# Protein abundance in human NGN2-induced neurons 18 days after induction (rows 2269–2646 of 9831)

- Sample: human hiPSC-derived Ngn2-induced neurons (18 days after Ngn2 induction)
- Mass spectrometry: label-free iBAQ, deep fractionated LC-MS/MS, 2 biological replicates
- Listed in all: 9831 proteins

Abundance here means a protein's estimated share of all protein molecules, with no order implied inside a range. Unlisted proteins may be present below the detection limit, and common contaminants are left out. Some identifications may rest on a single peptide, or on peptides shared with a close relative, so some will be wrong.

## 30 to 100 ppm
gene	description
ABL2	Tyrosine-protein kinase ABL2
ABRAXAS2	BRISC complex subunit Abraxas 2
ACAA1	3-ketoacyl-CoA thiolase, peroxisomal
ACADSB	Short/branched chain specific acyl-CoA dehydrogenase, mitochondrial
ACOT1	Acyl-coenzyme A thioesterase 1
ACOT9	Acyl-coenzyme A thioesterase 9, mitochondrial
ADO	2-aminoethanethiol dioxygenase
AGPAT1	1-acyl-sn-glycerol-3-phosphate acyltransferase alpha
AHCTF1	Protein ELYS
AHCYL1	S-adenosylhomocysteine hydrolase-like protein 1
AIMP2	Aminoacyl tRNA synthase complex-interacting multifunctional protein 2
ALDH1L2	Mitochondrial 10-formyltetrahydrofolate dehydrogenase
AMER2	APC membrane recruitment protein 2
ANKLE2	Ankyrin repeat and LEM domain-containing protein 2
ANKMY2	Ankyrin repeat and MYND domain-containing protein 2
ANKRD50	Ankyrin repeat domain-containing protein 50
ANKS1A	Ankyrin repeat and SAM domain-containing protein 1A
ANOS1	Anosmin-1
APC	Adenomatous polyposis coli protein
APLP1	Amyloid beta precursor like protein 1
ARFGAP1	ADP-ribosylation factor GTPase-activating protein 1
ARFGEF3	Brefeldin A-inhibited guanine nucleotide-exchange protein 3
ARGLU1	Arginine and glutamate-rich protein 1
ARHGEF11	Rho guanine nucleotide exchange factor 11
ARID3B	AT-rich interactive domain-containing protein 3B
ARL2	ADP-ribosylation factor-like protein 2
ARMC1	Armadillo repeat-containing protein 1
ARVCF	Splicing regulator ARVCF
ASL	Argininosuccinate lyase
ASPSCR1	Tether containing UBX domain for GLUT4
ATCAY	Caytaxin
ATG7	Ubiquitin-like modifier-activating enzyme ATG7
ATOX1	Copper transport protein ATOX1
ATP5F1D	ATP synthase F(1) complex subunit delta, mitochondrial
ATP6V1F	V-type proton ATPase subunit F
ATP6V1G2	V-type proton ATPase subunit G 2
ATRN	Attractin
AUH	Methylglutaconyl-CoA hydratase, mitochondrial
BABAM2	BRISC and BRCA1-A complex member 2
BCAR1	Breast cancer anti-estrogen resistance protein 1
BCS1L	Mitochondrial chaperone BCS1
BICD1	Protein bicaudal D homolog 1
BIRC6	Dual E2 ubiquitin-conjugating enzyme/E3 ubiquitin-protein ligase BIRC6
BMP1	Bone morphogenetic protein 1
BPGM	Bisphosphoglycerate mutase
BRD4	Bromodomain-containing protein 4
BSN	Protein bassoon
BTAF1	TATA-binding protein-associated factor 172
C2CD5	C2 domain-containing protein 5
CADM4	Cell adhesion molecule 4
CAPN5	Calpain-5
CASP3	Caspase-3
CBX1	Chromobox protein homolog 1
CCDC6	Coiled-coil domain-containing protein 6
CCDC90B	Coiled-coil domain-containing protein 90B, mitochondrial
CCZ1B	Vacuolar fusion protein CCZ1 homolog B
CD276	CD276 antigen
CDC73	Parafibromin
CDK16	Cyclin-dependent kinase 16
CDK5RAP3	CDK5 regulatory subunit-associated protein 3
CEBPZ	CCAAT/enhancer-binding protein zeta
CELF1	CUGBP Elav-like family member 1
CELF2	CUGBP Elav-like family member 2
CEP131	Centrosomal protein of 131 kDa
CEP41	Centrosomal protein of 41 kDa
CHD7	Chromodomain-helicase-DNA-binding protein 7
CHMP6	Charged multivesicular body protein 6
CHN1	N-chimaerin
CLCN3	H(+)/Cl(-) exchange transporter 3
CLCN6	H(+)/Cl(-) exchange transporter 6
CLPTM1	Putative lipid scramblase CLPTM1
COA3	Cytochrome c oxidase assembly factor 3 homolog, mitochondrial
COL18A1	Collagen alpha-1(XVIII) chain
COX7C	Cytochrome c oxidase subunit 7C, mitochondrial
CPLX2	Complexin-2
CRABP2	Cellular retinoic acid-binding protein 2
CRNKL1	Crooked neck-like protein 1
CSTF1	Cleavage stimulation factor subunit 1
CSTF3	Cleavage stimulation factor subunit 3
CTR9	RNA polymerase-associated protein CTR9 homolog
CTSC	Dipeptidyl peptidase 1
CTTNBP2NL	CTTNBP2 N-terminal-like protein
DAB2IP	Disabled homolog 2-interacting protein
DAG1	Dystroglycan 1
DAPK1	Death-associated protein kinase 1
DARS2	Aspartate--tRNA ligase, mitochondrial
DAZAP1	DAZ-associated protein 1
DDX27	Probable ATP-dependent RNA helicase DDX27
DDX39A	ATP-dependent RNA helicase DDX39A
DDX50	ATP-dependent RNA helicase DDX50
DGLUCY	D-glutamate cyclase, mitochondrial
DLG4	Disks large homolog 4
DLG5	Disks large homolog 5
DMAC2L	ATP synthase subunit s, mitochondrial
DNAJC11	DnaJ homolog subfamily C member 11
DNAJC19	Mitochondrial import inner membrane translocase subunit TIM14
DOCK11	Dedicator of cytokinesis protein 11
DRG1	Developmentally-regulated GTP-binding protein 1
DYNC1I1	Cytoplasmic dynein 1 intermediate chain 1
EDF1	Endothelial differentiation-related factor 1
EFR3B	Protein EFR3 homolog B
EHBP1	EH domain-binding protein 1
EIF2B2	Translation initiation factor eIF2B subunit beta
EIF2B4	Translation initiation factor eIF2B subunit delta
EIF3M	Eukaryotic translation initiation factor 3 subunit M
ELP2	Elongator complex protein 2
ENSA	Alpha-endosulfine
ESYT2	Extended synaptotagmin-2
EXOC6B	Exocyst complex component 6B
FAH	Fumarylacetoacetase
FAHD1	Oxaloacetate tautomerase FAHD1, mitochondrial
FAM162A	Protein FAM162A
FGF13	Fibroblast growth factor 13
FKBP2	Peptidyl-prolyl cis-trans isomerase FKBP2
FN3KRP	Ketosamine-3-kinase
FOCAD	Focadhesin
FRY	Protein furry homolog
FYTTD1	UAP56-interacting factor
GABARAPL1	Gamma-aminobutyric acid receptor-associated protein-like 1
GALC	Galactocerebrosidase
GALNT16	Polypeptide N-acetylgalactosaminyltransferase 16
GATM	Glycine amidinotransferase, mitochondrial
GBE1	1,4-alpha-glucan-branching enzyme
GDPD1	Lysophospholipase D GDPD1
GGA1	ADP-ribosylation factor-binding protein GGA1
GIGYF2	GRB10-interacting GYF protein 2
GLB1	Beta-galactosidase
GLIPR2	Golgi-associated plant pathogenesis-related protein 1
GLUL	Glutamine synthetase
GLYR1	Cytokine-like nuclear factor N-PAC
GMPPB	Mannose-1-phosphate guanylyltransferase catalytic subunit beta
GMPR2	GMP reductase 2
GNPAT	Dihydroxyacetone phosphate acyltransferase
GOPC	Golgi-associated PDZ and coiled-coil motif-containing protein
GPX1	Glutathione peroxidase 1
GRPEL1	GrpE protein homolog 1, mitochondrial
GTF3C4	General transcription factor 3C polypeptide 4
GYS1	Glycogen [starch] synthase, muscle
HARS2	Histidine--tRNA ligase, mitochondrial
HAT1	Histone acetyltransferase type B catalytic subunit
HDHD5	Haloacid dehalogenase-like hydrolase domain-containing 5
HID1	Protein HID1
HM13	Signal peptide peptidase
HSPBP1	Hsp70-binding protein 1
IDH3G	Isocitrate dehydrogenase [NAD] subunit gamma, mitochondrial
IFT27	Intraflagellar transport protein 27 homolog
IGSF8	Immunoglobulin superfamily member 8
ILVBL	2-hydroxyacyl-CoA lyase 2
IMPDH1	Inosine-5'-monophosphate dehydrogenase 1
INPP1	Inositol polyphosphate 1-phosphatase
INTS12	Integrator complex subunit 12
IRF2BPL	Probable E3 ubiquitin-protein ligase IRF2BPL
KIF1B	Kinesin-like protein KIF1B
KIFBP	KIF-binding protein
KPNA1	Importin subunit alpha-5
L1TD1	LINE-1 type transposase domain-containing protein 1
LAMTOR3	Ragulator complex protein LAMTOR3
LIN7C	Protein lin-7 homolog C
LMTK3	Serine/threonine-protein kinase LMTK3
LSM14A	Protein LSM14 homolog A
LSM2	U6 snRNA-associated Sm-like protein LSm2
LSM3	U6 snRNA-associated Sm-like protein LSm3
LSM8	U6 snRNA-associated Sm-like protein LSm8
LUC7L3	Luc7-like protein 3
LYPLAL1	Lysophospholipase-like protein 1
MAN2B1	Lysosomal alpha-mannosidase
MAST1	Microtubule-associated serine/threonine-protein kinase 1
MCU	Calcium uniporter protein, mitochondrial
ME1	NADP-dependent malic enzyme
MESD	LRP chaperone MESD
METAP1	Methionine aminopeptidase 1
MFF	Mitochondrial fission factor
MKI67	Proliferation marker protein Ki-67
MOB1B	MOB kinase activator 1B
MON2	Protein MON2 homolog
MRE11	Double-strand break repair protein MRE11
MRPL38	Large ribosomal subunit protein mL38
MRPL44	Large ribosomal subunit protein mL44
MRPL9	Large ribosomal subunit protein bL9m
MRPS7	Small ribosomal subunit protein uS7m
MRPS9	Small ribosomal subunit protein uS9m
MRTO4	mRNA turnover protein 4 homolog
MSH3	DNA mismatch repair protein Msh3
MSI1	RNA-binding protein Musashi homolog 1
MT-ATP8	ATP synthase F(0) complex subunit 8
MTCL2	Microtubule cross-linking factor 2
MTMR2	Phosphatidylinositol-3,5-bisphosphate 3-phosphatase MTMR2
MTO1	5-taurinomethyluridine-[tRNA] synthase subunit MTO1, mitochondrial
NAA35	N-alpha-acetyltransferase 35, NatC auxiliary subunit
NACAD	NAC-alpha domain-containing protein 1
NADK2	NAD kinase 2, mitochondrial
NCAPD2	Condensin complex subunit 1
NDUFA2	NADH dehydrogenase [ubiquinone] 1 alpha subcomplex subunit 2
NDUFA5	NADH dehydrogenase [ubiquinone] 1 alpha subcomplex subunit 5
NDUFA8	NADH dehydrogenase [ubiquinone] 1 alpha subcomplex subunit 8
NDUFAF4	NADH dehydrogenase [ubiquinone] 1 alpha subcomplex assembly factor 4
NDUFB3	NADH dehydrogenase [ubiquinone] 1 beta subcomplex subunit 3
NDUFB6	NADH dehydrogenase [ubiquinone] 1 beta subcomplex subunit 6
NDUFB8	NADH dehydrogenase [ubiquinone] 1 beta subcomplex subunit 8, mitochondrial
NECTIN1	Nectin-1
NECTIN2	Nectin-2
NEK9	Serine/threonine-protein kinase Nek9
NGFR	Tumor necrosis factor receptor superfamily member 16
NHLRC2	NHL repeat-containing protein 2
NIT1	Deaminated glutathione amidase
NOLC1	Nucleolar and coiled-body phosphoprotein 1
NRBP1	Nuclear receptor-binding protein
NRP1	Neuropilin-1
NTM	Neurotrimin
NTPCR	Cancer-related nucleoside-triphosphatase
NUDCD1	NudC domain-containing protein 1
NUDCD3	NudC domain-containing protein 3
NUDT5	ADP-sugar pyrophosphatase
OXA1L	Mitochondrial inner membrane protein OXA1L
PAF1	RNA polymerase II-associated factor 1 homolog
PALS2	Protein PALS2
PAPOLA	Poly(A) polymerase alpha
PATL1	Protein PAT1 homolog 1
PCSK1N	ProSAAS
PDHX	Pyruvate dehydrogenase protein X component, mitochondrial
PDXDC1	Pyridoxal-dependent decarboxylase domain-containing protein 1
PEG10	Retrotransposon-derived protein PEG10
PES1	Pescadillo homolog
PFDN1	Prefoldin subunit 1
PHF5A	PHD finger-like domain-containing protein 5A
PHF6	PHD finger protein 6
PI4K2A	Phosphatidylinositol 4-kinase type 2-alpha
PIK3C2B	Phosphatidylinositol 4-phosphate 3-kinase C2 domain-containing subunit beta
PITPNC1	Cytoplasmic phosphatidylinositol transfer protein 1
PITPNM1	Membrane-associated phosphatidylinositol transfer protein 1
PKN1	Serine/threonine-protein kinase N1
PLCL1	Inactive phospholipase C-like protein 1
PLXNB1	Plexin-B1
PML	Protein PML
PNPLA8	Calcium-independent phospholipase A2-gamma
PNPO	Pyridoxine-5'-phosphate oxidase
PODXL	Podocalyxin
POLR1A	DNA-directed RNA polymerase I subunit RPA1
POLR2E	DNA-directed RNA polymerases I, II, and III subunit RPABC1
PPA2	Inorganic pyrophosphatase 2, mitochondrial
PPM1F	Protein phosphatase 1F
PPP1CC	Serine/threonine-protein phosphatase PP1-gamma catalytic subunit
PPP1R1C	Protein phosphatase 1 regulatory subunit 1C
PPP3CC	Serine/threonine-protein phosphatase 2B catalytic subunit gamma isoform
PPP3R1	Calcineurin subunit B type 1
PPP4R3A	Serine/threonine-protein phosphatase 4 regulatory subunit 3A
PPP6C	Serine/threonine-protein phosphatase 6 catalytic subunit
PRCP	Lysosomal Pro-X carboxypeptidase
PREX1	Phosphatidylinositol 3,4,5-trisphosphate-dependent Rac exchanger 1 protein
PRKAA1	5'-AMP-activated protein kinase catalytic subunit alpha-1
PRKCB	Protein kinase C beta type
PRMT3	Protein arginine N-methyltransferase 3
PRPSAP1	Phosphoribosyl pyrophosphate synthase-associated protein 1
PRRC2B	Protein PRRC2B
PRRT2	Proline-rich transmembrane protein 2
PRUNE1	Exopolyphosphatase PRUNE1
PSMD10	26S proteasome non-ATPase regulatory subunit 10
PSME3	Proteasome activator complex subunit 3
PSMF1	Proteasome inhibitor PI31 subunit
PTBP3	Polypyrimidine tract-binding protein 3
PTDSS2	Phosphatidylserine synthase 2
PTGR1	Prostaglandin reductase 1
PTPN12	Tyrosine-protein phosphatase non-receptor type 12
PYCR2	Pyrroline-5-carboxylate reductase 2
QKI	KH domain-containing RNA-binding protein QKI
RAB5A	Ras-related protein Rab-5A
RAC3	Ras-related C3 botulinum toxin substrate 3
RANBP3	Ran-binding protein 3
RAPGEF1	Rap guanine nucleotide exchange factor 1
RBM5	RNA-binding protein 5
RBX1	E3 ubiquitin-protein ligase RBX1
RET	Proto-oncogene tyrosine-protein kinase receptor Ret
RFC2	Replication factor C subunit 2
RFC3	Replication factor C subunit 3
RHOT1	Mitochondrial Rho GTPase 1
RNF2	E3 ubiquitin-protein ligase RING2
RPRD1B	Regulation of nuclear pre-mRNA domain-containing protein 1B
RPS6KA3	Ribosomal protein S6 kinase alpha-3
RRAGA	Ras-related GTP-binding protein A
RTF1	RNA polymerase-associated protein RTF1 homolog
RUFY2	RUN and FYVE domain-containing protein 2
S100A11	Protein S100-A11
S100A6	Protein S100-A6
SBF2	Myotubularin-related protein 13
SCD5	Stearoyl-CoA desaturase 5
SEC23B	Protein transport protein Sec23B
SEL1L	Protein sel-1 homolog 1
SEMA4D	Semaphorin-4D
SEPHS1	Selenide, water dikinase 1
SF3A2	Splicing factor 3A subunit 2
SF3B6	Splicing factor 3B subunit 6
SHPK	Sedoheptulokinase
SIN3A	Paired amphipathic helix protein Sin3a
SLC1A3	Excitatory amino acid transporter 1
SLC25A20	Mitochondrial carnitine/acylcarnitine carrier protein
SLC27A4	Long-chain fatty acid transport protein 4
SLC2A1	Solute carrier family 2, facilitated glucose transporter member 1
SLIT1	Slit homolog 1 protein
SMARCA1	SWI/SNF-related matrix-associated actin-dependent regulator of chromatin subfamily A member 1
SMARCB1	SWI/SNF-related matrix-associated actin-dependent regulator of chromatin subfamily B member 1
SMARCE1	SWI/SNF-related matrix-associated actin-dependent regulator of chromatin subfamily E member 1
SMPD4	Sphingomyelin phosphodiesterase 4
SNRPB2	U2 small nuclear ribonucleoprotein B''
SNX30	Sorting nexin-30
SORBS2	Sorbin and SH3 domain-containing protein 2
SOS1	Son of sevenless homolog 1
SPAST	Spastin
SPCS1	Signal peptidase complex subunit 1
SPTLC2	Serine palmitoyltransferase 2
SRRM1	Serine/arginine repetitive matrix protein 1
STAT5B	Signal transducer and activator of transcription 5B
STRIP1	Striatin-interacting protein 1
STXBP2	Syntaxin-binding protein 2
SULF2	Extracellular sulfatase Sulf-2
SYN2	Synapsin-2
SYNRG	Synergin gamma
SYT7	Synaptotagmin-7
TACC2	Transforming acidic coiled-coil-containing protein 2
TACO1	Translational activator of cytochrome c oxidase 1
TAF15	TATA-binding protein-associated factor 2N
TAGLN	Transgelin
TARBP2	RISC-loading complex subunit TARBP2
TBC1D13	TBC1 domain family member 13
TBCC	Tubulin-specific chaperone C
TBK1	Serine/threonine-protein kinase TBK1
TBL2	Transducin beta-like protein 2
THOC3	THO complex subunit 3
THSD7A	Thrombospondin type-1 domain-containing protein 7A
TIAL1	Nucleolysin TIAR
TIGAR	Fructose-2,6-bisphosphatase TIGAR
TIMM9	Mitochondrial import inner membrane translocase subunit Tim9
TLE3	Transducin-like enhancer protein 3
TMED4	Transmembrane emp24 domain-containing protein 4
TMEM11	Transmembrane protein 11, mitochondrial
TMEM132A	Transmembrane protein 132A
TMEM132E	Transmembrane protein 132E
TMEM163	Transmembrane protein 163
TMOD3	Tropomodulin-3
TMSB10	Thymosin beta-10
TOLLIP	Toll-interacting protein
TPPP	Tubulin polymerization-promoting protein
TRAPPC3	Trafficking protein particle complex subunit 3
TRAPPC9	Trafficking protein particle complex subunit 9
TRIM33	E3 ubiquitin-protein ligase TRIM33
TRIM46	Tripartite motif-containing protein 46
TRIM67	Tripartite motif-containing protein 67
TRIOBP	TRIO and F-actin-binding protein
TRIP12	E3 ubiquitin-protein ligase TRIP12
TSC22D3	TSC22 domain family protein 3
TSFM	Elongation factor Ts, mitochondrial
TSNAX	Translin-associated protein X
TTC1	Tetratricopeptide repeat protein 1
TTC28	Tetratricopeptide repeat protein 28
TUBB6	Tubulin beta-6 chain
UBE4B	Ubiquitin conjugation factor E4 B
UBFD1	Ubiquitin domain-containing protein UBFD1
UBR1	E3 ubiquitin-protein ligase UBR1
UBXN7	UBX domain-containing protein 7
UNC45A	Protein unc-45 homolog A
USP10	Ubiquitin carboxyl-terminal hydrolase 10
VCAN	Versican core protein
VPS51	Vacuolar protein sorting-associated protein 51 homolog
VPS53	Vacuolar protein sorting-associated protein 53 homolog
VPS8	Vacuolar protein sorting-associated protein 8 homolog
VSNL1	Visinin-like protein 1
VWA5A	von Willebrand factor A domain-containing protein 5A
WDR12	Ribosome biogenesis protein WDR12
WDR13	WD repeat-containing protein 13
WDR5	WD repeat-containing protein 5
WDR77	Methylosome protein WDR77
WIPF2	WAS/WASL-interacting protein family member 2
WIPI2	WD repeat domain phosphoinositide-interacting protein 2
YTHDC1	YTH domain-containing protein 1
YTHDF3	YTH domain-containing family protein 3
ZC3H11A	Zinc finger CCCH domain-containing protein 11A
ZMYM4	Zinc finger MYM-type protein 4
ZPR1	Zinc finger protein ZPR1
ZZEF1	Zinc finger ZZ-type and EF-hand domain-containing protein 1